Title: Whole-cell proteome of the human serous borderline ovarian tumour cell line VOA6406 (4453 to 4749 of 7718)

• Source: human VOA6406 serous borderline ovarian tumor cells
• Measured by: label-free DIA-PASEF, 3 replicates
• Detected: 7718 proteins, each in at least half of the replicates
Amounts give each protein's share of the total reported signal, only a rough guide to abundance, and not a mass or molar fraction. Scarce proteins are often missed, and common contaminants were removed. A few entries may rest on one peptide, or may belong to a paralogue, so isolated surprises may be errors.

• ITGB3 Integrin beta-3; 27 ppm
• PSG8 Pregnancy-specific beta-1-glycoprotein 8; 27 ppm
• DUSP23 Dual specificity protein phosphatase 23; 27 ppm
• GRWD1 Glutamate-rich WD repeat-containing protein 1; 27 ppm
• PNISR Arginine/serine-rich protein PNISR; 27 ppm
• MPV17 Mitochondrial inner membrane protein Mpv17; 27 ppm
• MYO1F Unconventional myosin-If; 27 ppm
• STARD3NL STARD3 N-terminal-like protein; 27 ppm
• RRAGC Ras-related GTP-binding protein C; 27 ppm
• XPO6 Exportin-6; 27 ppm
• MRPL30 Large ribosomal subunit protein uL30m; 27 ppm
• ERICH5 Glutamate-rich protein 5; 27 ppm
• SMYD2 N-lysine methyltransferase SMYD2; 27 ppm
• SLC12A7 Solute carrier family 12 member 7; 27 ppm
• IDI1 Isopentenyl-diphosphate Delta-isomerase 1; 27 ppm
• ENPP4 Bis(5'-adenosyl)-triphosphatase ENPP4; 27 ppm
• TDP1 Tyrosyl-DNA phosphodiesterase 1; 27 ppm
• RHBDF2 Inactive rhomboid protein 2; 27 ppm
• CCZ1B/CCZ1 Vacuolar fusion protein CCZ1 homolog B; 27 ppm
• CHD1 Chromodomain-helicase-DNA-binding protein 1; 27 ppm
• CLP1 Polyribonucleotide 5'-hydroxyl-kinase Clp1; 27 ppm
• RAB3B Ras-related protein Rab-3B; 27 ppm
• TLK2 Serine/threonine-protein kinase tousled-like 2; 27 ppm
• TIMM17A Mitochondrial import inner membrane translocase subunit Tim17-A; 26 ppm
• FADS1 Acyl-CoA (8-3)-desaturase; 26 ppm
• VIRMA Protein virilizer homolog; 26 ppm
• CYHR1 Cysteine and histidine-rich protein 1; 26 ppm
• PIK3C2A Phosphatidylinositol 4-phosphate 3-kinase C2 domain-containing subunit alpha; 26 ppm
• CAMLG Guided entry of tail-anchored proteins factor CAMLG; 26 ppm
• RNF14 E3 ubiquitin-protein ligase RNF14; 26 ppm
• MTMR2 Phosphatidylinositol-3,5-bisphosphate 3-phosphatase MTMR2; 26 ppm
• NCAM1 Neural cell adhesion molecule 1; 26 ppm
• UFM1 Ubiquitin-fold modifier 1; 26 ppm
• KAT8 Histone acetyltransferase KAT8; 26 ppm
• SPINT1 Kunitz-type protease inhibitor 1; 26 ppm
• VPS18 Vacuolar protein sorting-associated protein 18 homolog; 26 ppm
• ARHGAP26 Rho GTPase-activating protein 26; 26 ppm
• NAA11 N-alpha-acetyltransferase 11; 26 ppm
• TAF9B Transcription initiation factor TFIID subunit 9B; 26 ppm
• UAP1L1 UDP-N-acetylhexosamine pyrophosphorylase-like protein 1; 26 ppm
• SUFU Suppressor of fused homolog; 26 ppm
• HDDC3 Guanosine-3',5'-bis(diphosphate) 3'-pyrophosphohydrolase MESH1; 26 ppm
• ACAD10 Acyl-CoA dehydrogenase family member 10; 26 ppm
• MED17 Mediator of RNA polymerase II transcription subunit 17; 26 ppm
• COA1 Cytochrome c oxidase assembly factor 1 homolog; 26 ppm
• CDCA8 Borealin; 26 ppm
• TOE1 Target of EGR1 protein 1; 26 ppm
• ARIH2 E3 ubiquitin-protein ligase ARIH2; 26 ppm
• NOL6 Nucleolar protein 6; 26 ppm
• PTPRE Receptor-type tyrosine-protein phosphatase epsilon; 26 ppm
• INPP4B Inositol polyphosphate 4-phosphatase type II; 26 ppm
• TFPI2 Tissue factor pathway inhibitor 2; 26 ppm
• SFT2D2 Vesicle transport protein SFT2B; 26 ppm
• SERPINE1 Plasminogen activator inhibitor 1; 26 ppm
• MAPK8IP3 C-Jun-amino-terminal kinase-interacting protein 3; 26 ppm
• MYO9B Unconventional myosin-IXb; 26 ppm
• MTCL1 Microtubule cross-linking factor 1; 26 ppm
• NAXD ATP-dependent (S)-NAD(P)H-hydrate dehydratase; 26 ppm
• MRPL54 Large ribosomal subunit protein mL54; 26 ppm
• PECR Peroxisomal trans-2-enoyl-CoA reductase; 26 ppm
• NSUN4 5-cytosine rRNA methyltransferase NSUN4; 26 ppm
• GFAP Isoform of P14136, Glial fibrillary acidic protein; 26 ppm
• SMARCAD1 SWI/SNF-related matrix-associated actin-dependent regulator of chromatin subfamily A containing DEAD/H box 1; 26 ppm
• CBX4 E3 SUMO-protein ligase CBX4; 26 ppm
• MAFG Transcription factor MafG; 26 ppm
• DPH2 2-(3-amino-3-carboxypropyl)histidine synthase subunit 2; 26 ppm
• SORL1 Sortilin-related receptor; 26 ppm
• CENPF Centromere protein F; 26 ppm
• BTBD2 BTB/POZ domain-containing protein 2; 26 ppm
• ELP3 Elongator complex protein 3; 26 ppm
• DIP2B Disco-interacting protein 2 homolog B; 26 ppm
• HINT3 Adenosine 5'-monophosphoramidase HINT3; 26 ppm
• LRRC8A Volume-regulated anion channel subunit LRRC8A; 26 ppm
• PDK1 [Pyruvate dehydrogenase (acetyl-transferring)] kinase isozyme 1, mitochondrial; 26 ppm
• AJUBA LIM domain-containing protein ajuba; 26 ppm
• PRUNE1 Exopolyphosphatase PRUNE1; 26 ppm
• TAB1 TGF-beta-activated kinase 1 and MAP3K7-binding protein 1; 26 ppm
• UBE2R2 Ubiquitin-conjugating enzyme E2 R2; 26 ppm
• TNFRSF10B Tumor necrosis factor receptor superfamily member 10B; 26 ppm
• SLC38A2 Sodium-coupled neutral amino acid symporter 2; 26 ppm
• NECTIN2 Nectin-2; 26 ppm
• USP24 Ubiquitin carboxyl-terminal hydrolase 24; 26 ppm
• UPF3B Regulator of nonsense transcripts 3B; 26 ppm
• KATNA1 Katanin p60 ATPase-containing subunit A1; 26 ppm
• HSD17B8 (3R)-3-hydroxyacyl-CoA dehydrogenase; 26 ppm
• MSRB3 Methionine-R-sulfoxide reductase B3; 26 ppm
• SPAST Spastin; 26 ppm
• RABGEF1 Rab5 GDP/GTP exchange factor; 26 ppm
• PHF23 PHD finger protein 23; 26 ppm
• ASCC2 Activating signal cointegrator 1 complex subunit 2; 26 ppm
• SSNA1 Microtubule nucleation factor SSNA1; 26 ppm
• RAD1 Cell cycle checkpoint protein RAD1; 26 ppm
• MGA MAX gene-associated protein; 26 ppm
• THAP11 THAP domain-containing protein 11; 26 ppm
• INTS2 Integrator complex subunit 2; 26 ppm
• GPATCH8 G patch domain-containing protein 8; 26 ppm
• GABARAPL2 Gamma-aminobutyric acid receptor-associated protein-like 2; 26 ppm
• NUDT9 ADP-ribose pyrophosphatase, mitochondrial; 26 ppm
• LDAF1 Lipid droplet assembly factor 1; 26 ppm
• ZC3H7B Zinc finger CCCH domain-containing protein 7B; 26 ppm
• TNS4 Tensin-4; 26 ppm
• ARRDC1 Arrestin domain-containing protein 1; 26 ppm
• SUMO3 Small ubiquitin-related modifier 3; 26 ppm
• ASAP1 Arf-GAP with SH3 domain, ANK repeat and PH domain-containing protein 1; 25 ppm
• SKA3 Spindle and kinetochore-associated protein 3; 25 ppm
• IPO11 Importin-11; 25 ppm
• LCMT1 Leucine carboxyl methyltransferase 1; 25 ppm
• CBX8 Chromobox protein homolog 8; 25 ppm
• COMMD8 COMM domain-containing protein 8; 25 ppm
• HAUS4 HAUS augmin-like complex subunit 4; 25 ppm
• CHERP Calcium homeostasis endoplasmic reticulum protein; 25 ppm
• APLP2 Amyloid beta precursor like protein 2; 25 ppm
• CHMP7 Charged multivesicular body protein 7; 25 ppm
• SELENOO Protein adenylyltransferase SelO, mitochondrial; 25 ppm
• HSPA2 Heat shock-related 70 kDa protein 2; 25 ppm
• RHOF Rho-related GTP-binding protein RhoF; 25 ppm
• MED8 Mediator of RNA polymerase II transcription subunit 8; 25 ppm
• ARAF Serine/threonine-protein kinase A-Raf; 25 ppm
• NDUFA11 NADH dehydrogenase [ubiquinone] 1 alpha subcomplex subunit 11; 25 ppm
• DPH6 Diphthine--ammonia ligase; 25 ppm
• FAM168A Protein FAM168A; 25 ppm
• MBD3 Methyl-CpG-binding domain protein 3; 25 ppm
• LZIC Protein LZIC; 25 ppm
• C11orf54 Ester hydrolase C11orf54; 25 ppm
• SLC7A14 Solute carrier family 7 member 14; 25 ppm
• SETD1A Histone-lysine N-methyltransferase SETD1A; 25 ppm
• CDK8 Cyclin-dependent kinase 8; 25 ppm
• PANK4 4'-phosphopantetheine phosphatase; 25 ppm
• MED28 Mediator of RNA polymerase II transcription subunit 28; 25 ppm
• EXD2 Exonuclease 3'-5' domain-containing protein 2; 25 ppm
• TDRD7 Tudor domain-containing protein 7; 25 ppm
• LHPP Phospholysine phosphohistidine inorganic pyrophosphate phosphatase; 25 ppm
• SLC35B2 Adenosine 3'-phospho 5'-phosphosulfate transporter 1; 25 ppm
• C1orf122 Uncharacterized protein C1orf122; 25 ppm
• YRDC Threonylcarbamoyl-AMP synthase; 25 ppm
• PNKD Probable thioesterase PNKD; 25 ppm
• SIK3 Serine/threonine-protein kinase SIK3; 25 ppm
• SAAL1 Protein SAAL1; 25 ppm
• TXNDC9 Thioredoxin domain-containing protein 9; 25 ppm
• DLG5 Disks large homolog 5; 25 ppm
• KCTD5 BTB/POZ domain-containing protein KCTD5; 25 ppm
• SYNE3 Nesprin-3; 25 ppm
• TMED8 Protein TMED8; 25 ppm
• SPRYD7 SPRY domain-containing protein 7; 25 ppm
• NEMP1 Nuclear envelope integral membrane protein 1; 25 ppm
• CLDN1 Claudin-1; 25 ppm
• MOCS3 Adenylyltransferase and sulfurtransferase MOCS3; 25 ppm
• GINS4 DNA replication complex GINS protein SLD5; 25 ppm
• QRSL1 Glutamyl-tRNA(Gln) amidotransferase subunit A, mitochondrial; 25 ppm
• WWP1 NEDD4-like E3 ubiquitin-protein ligase WWP1; 25 ppm
• BLOC1S5 Biogenesis of lysosome-related organelles complex 1 subunit 5; 25 ppm
• SPEN Msx2-interacting protein; 25 ppm
• PLPP3 Phospholipid phosphatase 3; 25 ppm
• TUT7 Terminal uridylyltransferase 7; 25 ppm
• AKAP8 A-kinase anchor protein 8; 25 ppm
• ERI3 ERI1 exoribonuclease 3; 25 ppm
• TRADD Tumor necrosis factor receptor type 1-associated DEATH domain protein; 25 ppm
• LRRC58 Leucine-rich repeat-containing protein 58; 25 ppm
• ANK3 Ankyrin-3; 25 ppm
• FAM111B Serine protease FAM111B; 25 ppm
• MAPK12 Mitogen-activated protein kinase 12; 25 ppm
• PTTG1 Securin; 25 ppm
• MED30 Mediator of RNA polymerase II transcription subunit 30; 25 ppm
• NTHL1 Endonuclease III-like protein 1; 25 ppm
• MAN2C1 Alpha-mannosidase 2C1; 25 ppm
• SPAG1 Sperm-associated antigen 1; 25 ppm
• SETDB1 Histone-lysine N-methyltransferase SETDB1; 25 ppm
• CCDC154 Coiled-coil domain-containing protein 154; 25 ppm
• DMXL1 DmX-like protein 1; 25 ppm
• TNFRSF6B Tumor necrosis factor receptor superfamily member 6B; 25 ppm
• VWA5A von Willebrand factor A domain-containing protein 5A; 25 ppm
• SAP130 Histone deacetylase complex subunit SAP130; 25 ppm
• RALGAPB Ral GTPase-activating protein subunit beta; 25 ppm
• TELO2 Telomere length regulation protein TEL2 homolog; 25 ppm
• PPOX Protoporphyrinogen oxidase; 25 ppm
• SPATS2 Spermatogenesis-associated serine-rich protein 2; 25 ppm
• GPX4 Phospholipid hydroperoxide glutathione peroxidase GPX4; 25 ppm
• QPCTL Glutaminyl-peptide cyclotransferase-like protein; 25 ppm
• GRN Progranulin; 24 ppm
• ATAD2 ATPase family AAA domain-containing protein 2; 24 ppm
• VANGL1 Vang-like protein 1; 24 ppm
• ARFGEF3 Brefeldin A-inhibited guanine nucleotide-exchange protein 3; 24 ppm
• YEATS2 YEATS domain-containing protein 2; 24 ppm
• SURF2 Surfeit locus protein 2; 24 ppm
• SLC29A1 Equilibrative nucleoside transporter 1; 24 ppm
• PAK1IP1 p21-activated protein kinase-interacting protein 1; 24 ppm
• INTS4 Integrator complex subunit 4; 24 ppm
• NTAN1 Protein N-terminal asparagine amidohydrolase; 24 ppm
• SLC39A10 Zinc transporter ZIP10; 24 ppm
• WDR89 WD repeat-containing protein 89; 24 ppm
• GTF2H2/GTF2H2C General transcription factor IIH subunit 2; 24 ppm
• TEAD1 Transcriptional enhancer factor TEF-1; 24 ppm
• MCM3AP Germinal-center associated nuclear protein; 24 ppm
• GGPS1 Geranylgeranyl pyrophosphate synthase; 24 ppm
• ITPRIP Inositol 1,4,5-trisphosphate receptor-interacting protein; 24 ppm
• TNS1 Tensin-1; 24 ppm
• NF1 Neurofibromin; 24 ppm
• KMT2A Histone-lysine N-methyltransferase 2A; 24 ppm
• TYMP Thymidine phosphorylase; 24 ppm
• MCRIP2 MAPK regulated corepressor interacting protein 2; 24 ppm
• DPH3 Diphthamide biosynthesis protein 3; 24 ppm
• CBX1 Chromobox protein homolog 1; 24 ppm
• DIAPH3 Protein diaphanous homolog 3; 24 ppm
• CDK16 Cyclin-dependent kinase 16; 24 ppm
• NR2C2 Nuclear receptor subfamily 2 group C member 2; 24 ppm
• FOXJ3 Forkhead box protein J3; 24 ppm
• JAGN1 Protein jagunal homolog 1; 24 ppm
• RMND1 Required for meiotic nuclear division protein 1 homolog; 24 ppm
• BRD2 Bromodomain-containing protein 2; 24 ppm
• SEPTIN6 Septin-6; 24 ppm
• SLC7A1 High affinity cationic amino acid transporter 1; 24 ppm
• EMC8 ER membrane protein complex subunit 8; 24 ppm
• CDK4 Cyclin-dependent kinase 4; 24 ppm
• CCNL2 Cyclin-L2; 24 ppm
• DHPS Deoxyhypusine synthase; 24 ppm
• POGLUT1 Protein O-glucosyltransferase 1; 24 ppm
• CAMK2G Calcium/calmodulin-dependent protein kinase type II subunit gamma; 24 ppm
• GUF1 Translation factor GUF1, mitochondrial; 24 ppm
• MTMR12 Myotubularin-related protein 12; 24 ppm
• PADI1 Protein-arginine deiminase type-1; 24 ppm
• CCN1 CCN family member 1; 24 ppm
• PLPP6 Polyisoprenoid diphosphate/phosphate phosphohydrolase PLPP6; 24 ppm
• SMG7 Nonsense-mediated mRNA decay factor SMG7; 24 ppm
• DUS2 tRNA-dihydrouridine(20) synthase [NAD(P)+]-like; 24 ppm
• LDLR Low-density lipoprotein receptor; 24 ppm
• CNOT4 CCR4-NOT transcription complex subunit 4; 24 ppm
• CEP170B Centrosomal protein of 170 kDa protein B; 24 ppm
• TRPC4AP Short transient receptor potential channel 4-associated protein; 24 ppm
• SPINDOC Spindlin interactor and repressor of chromatin-binding protein; 24 ppm
• CLIP2 CAP-Gly domain-containing linker protein 2; 24 ppm
• SMURF1 E3 ubiquitin-protein ligase SMURF1; 24 ppm
• PRKCA Protein kinase C alpha type; 24 ppm
• WDR48 WD repeat-containing protein 48; 24 ppm
• EPCAM Epithelial cell adhesion molecule; 24 ppm
• PRCC Proline-rich protein PRCC; 24 ppm
• PEG3 Paternally-expressed gene 3 protein; 24 ppm
• CEP78 Centrosomal protein of 78 kDa; 24 ppm
• ZNHIT3 Zinc finger HIT domain-containing protein 3; 24 ppm
• ABLIM3 Actin-binding LIM protein 3; 24 ppm
• NMD3 60S ribosomal export protein NMD3; 24 ppm
• CUTA Protein CutA; 24 ppm
• UBE2Q1 Ubiquitin-conjugating enzyme E2 Q1; 24 ppm
• UBTD1 Ubiquitin domain-containing protein 1; 24 ppm
• DCLK1 Serine/threonine-protein kinase DCLK1; 24 ppm
• TTK Dual specificity protein kinase TTK; 24 ppm
• CYP3A5 Cytochrome P450 3A5; 24 ppm
• GTF2E1 General transcription factor IIE subunit 1; 24 ppm
• IFT140 Intraflagellar transport protein 140 homolog; 24 ppm
• UFSP2 Ufm1-specific protease 2; 24 ppm
• ZCCHC10 Zinc finger CCHC domain-containing protein 10; 24 ppm
• TXNIP Thioredoxin-interacting protein; 24 ppm
• AAMP Angio-associated migratory cell protein; 24 ppm
• AGFG2 Arf-GAP domain and FG repeat-containing protein 2; 24 ppm
• NCALD Neurocalcin-delta; 24 ppm
• ZFYVE16 Zinc finger FYVE domain-containing protein 16; 24 ppm
• CCNH Cyclin-H; 24 ppm
• TACSTD2 Tumor-associated calcium signal transducer 2; 24 ppm
• MARK3 MAP/microtubule affinity-regulating kinase 3; 24 ppm
• TYW5 tRNA wybutosine-synthesizing protein 5; 24 ppm
• HID1 Protein HID1; 24 ppm
• RETREG2 Reticulophagy regulator 2; 24 ppm
• GTF2H3 General transcription factor IIH subunit 3; 24 ppm
• LYRM4 LYR motif-containing protein 4; 24 ppm
• BNIP2 BCL2/adenovirus E1B 19 kDa protein-interacting protein 2; 24 ppm
• FZD6 Frizzled-6; 24 ppm
• ERLEC1 Endoplasmic reticulum lectin 1; 24 ppm
• TECPR2 Tectonin beta-propeller repeat-containing protein 2; 24 ppm
• GTF2E2 Transcription initiation factor IIE subunit beta; 24 ppm
• RAD18 E3 ubiquitin-protein ligase RAD18; 24 ppm
• TARBP2 RISC-loading complex subunit TARBP2; 24 ppm
• RHPN2 Rhophilin-2; 24 ppm
• NSD2 Histone-lysine N-methyltransferase NSD2; 24 ppm
• C2CD5 C2 domain-containing protein 5; 24 ppm
• PCLAF PCNA-associated factor; 24 ppm
• DHRS4 Dehydrogenase/reductase SDR family member 4; 24 ppm
• KANK2 KN motif and ankyrin repeat domain-containing protein 2; 24 ppm
• PLCG2 1-phosphatidylinositol 4,5-bisphosphate phosphodiesterase gamma-2; 24 ppm
• BRCC3 Lys-63-specific deubiquitinase BRCC36; 24 ppm
• ABCB6 ATP-binding cassette sub-family B member 6; 24 ppm
• PLXNA1 Plexin-A1; 23 ppm
• ALG9 Alpha-1,2-mannosyltransferase ALG9; 23 ppm
• TIMP2 Metalloproteinase inhibitor 2; 23 ppm
• CRELD2 Protein disulfide isomerase CRELD2; 23 ppm
• FADS3 Fatty acid desaturase 3; 23 ppm
• ZNF687 Zinc finger protein 687; 23 ppm
• AP3S2 AP-3 complex subunit sigma-2; 23 ppm
• VCAN Versican core protein; 23 ppm
• SMPDL3B Acid sphingomyelinase-like phosphodiesterase 3b; 23 ppm
• ZNF622 Cytoplasmic 60S subunit biogenesis factor ZNF622; 23 ppm
• NHEJ1 Non-homologous end-joining factor 1; 23 ppm
• GAN Gigaxonin; 23 ppm
• TNIP1 TNFAIP3-interacting protein 1; 23 ppm
• ANKRD17 Ankyrin repeat domain-containing protein 17; 23 ppm
• MYO5A Unconventional myosin-Va; 23 ppm
• TAOK2 Serine/threonine-protein kinase TAO2; 23 ppm
• RBM38 RNA-binding protein 38; 23 ppm
• ZMPSTE24 CAAX prenyl protease 1 homolog; 23 ppm